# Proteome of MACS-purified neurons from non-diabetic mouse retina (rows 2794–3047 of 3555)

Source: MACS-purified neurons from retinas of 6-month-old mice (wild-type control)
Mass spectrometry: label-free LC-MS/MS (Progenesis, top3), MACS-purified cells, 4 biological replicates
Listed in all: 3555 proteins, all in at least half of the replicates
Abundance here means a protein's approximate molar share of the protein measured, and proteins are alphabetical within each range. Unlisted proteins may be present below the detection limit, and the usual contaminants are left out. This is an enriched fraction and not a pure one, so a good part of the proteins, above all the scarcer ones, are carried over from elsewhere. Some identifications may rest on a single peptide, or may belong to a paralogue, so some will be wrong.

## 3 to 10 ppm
1110057K04RIK; 1190002N15RIK; ABCA9; ABCF1; ABCF2; ABHD14B; Adgrb1 (ADGRB1); AI314180; AIG1; ALG5; ANK1; Ankhd1 (ANKHD1); Arfgap2 (ARFGAP2); ARG2; ARMC8; Armcx3 (ARMCX3); ASAP1; ASNS; Atcay (ATCAY); ATP10B; ATP11B.
Expressed sequence AU040320 (AU040320) from Mus musculus; BCL2L1; BRD3; Cacybp (CACYBP); Capns1 (CAPNS1); CBR3; CC2D2A; Coiled-coil domain-containing protein (CCDC132) from Trichinella papuae; CECR5; Cenpe (CENPE); CHIC2; CHN2; CLTB; CLVS1; CNPY3; COPS8; COX14; CRB1; CRLF3; Cryzl1 (CRYZL1); Ctage5 (CTAGE5).
CTCF; CTR9; CYP51; DCAF7; DDAH2; DHRS13; DIAP3; DLG1; Dnajc10 (DNAJC10); Dnajc8 (DNAJC8); Dnajc9 (DNAJC9); DNM2; DPP10; DPY19L1; DRAP1; DTD2; DTX3L; Dtymk (DTYMK); DUSP3; ECH1; EFR3A.
Engase (ENGASE); Entpd2 (ENTPD2); EPHA4; Exosc10 (EXOSC10); Exosc8 (EXOSC8); Membrane protein FAM159B isoform X2 (FAM159B) from Galeopterus variegatus; Prostamide/prostaglandin F synthase (FAM213B) from Iconisemion striatum; FKBP5; FSD1L; G3BP2; Gabra3 (GABRA3); GBF1; GBP2; GCDH; GCM1; GDPD5; GFPT2; GLDC; GLT28D2; GM16286; GM20425.
Gmppb (GMPPB); GMPR2; GNG7; GRB2; GRIA3; GSTM7; GUCY1A2; Hdgfrp2 (HDGFRP2); HGS; HIP1R; HSPB11; Hspbp1 (HSPBP1); HTT; IBA57; IMMT; INPP4B; ITFG3; KCNC4; KCNJ14; KCTD8; KDM1B.
KDM2A; L7RN6; Lactbl1 (LACTBL1); LIG1; LMNB2; Manbal (MANBAL); MARK2; MCAT; MCCC2; Mical1 (MICAL1); MOB2; MRPS15; MRPS2; MRPS34; MTMR9; MVK; Mybbp1a (MYBBP1A); NAA20; NAGK; Ndufaf5 (NDUFAF5); NFYC.
NPHP1; NQO1; NRAS; Nsdhl (NSDHL); NT5DC2; NUDT3; NUMA1; NUP54; NUP62; NUPL1; NXNL2; PADI2; Parva (PARVA); PDPK1; PEX3; PGS1; PHF21B; PIGO; PIK3C3; PIP4K2C; Pithd1 (PITHD1).
POC5; POLD2; Pomgnt2 (POMGNT2); PRDX4; Prkcz (PRKCZ); PRMT3; PRNP; Prune2 (PRUNE2); PSME2B; PSMG2; PSPC1; RAB12; RAB13; RAB33B; RAB3GAP1; RAB9; Rabac1 (RABAC1); Rabep1 (RABEP1); Ralgapb (RALGAPB); RAP2A; RAP2B.
Rapgef4 (RAPGEF4); RBP1; RHOC; RNF7; RPA2; RPP30; RPRD1A; RPS27A; Rraga (RRAGA); Rragd (RRAGD); RRP1; RTN2; SAFB; SBF1; SCP2; SCYL2; Serhl (SERHL); SF3B2; SGPL1; SGTA; SH3GLB1.
SIPA1L1; SLC12A6; SLC20A2; SLC22A17; SLC25A14; SLC25A24; SLC25A40; SLC2A13; SLC33A1; SLC4A3; Smarce1 (SMARCE1); SMPD3; SNX5; SSBP1; STAM; STAT5B; STOM; Stxbp3a (STXBP3A); SUSD2; TARS2; TBC1D13.
TBC1D17; TFAM; TFB1M; THOC1; THOC3; TLN1; Tmbim6 (TMBIM6); TMEM17; Transmembrane protein 181 (TMEM181A) from Castor canadensis; Transmembrane protein 199 (TMEM199) from Chinchilla lanigera; TM205 protein (Tmem205) from Halcyon senegalensis; TMEM55A; TMEM55B; TMEM9; TMEM9B; TPBG; TPM1; TRIP12; TYW5; UBA6; UBE4B.
UBR1; UMPS; Uqcrb (UQCRB); VPS16; VPS33A; WDR11; WDR12; WDR26; WDR4; WWOX; ZBTB7C; Zdhhc2 (ZDHHC2); Zmynd8 (ZMYND8); Zranb2 (ZRANB2).

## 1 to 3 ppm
CCNL2; Family with sequence similarity 134, member A (FAM134A); FRA10AC1; GRSF1; RAE1; RBM14; RP2H; SLC15A2; Wapal (WAPAL).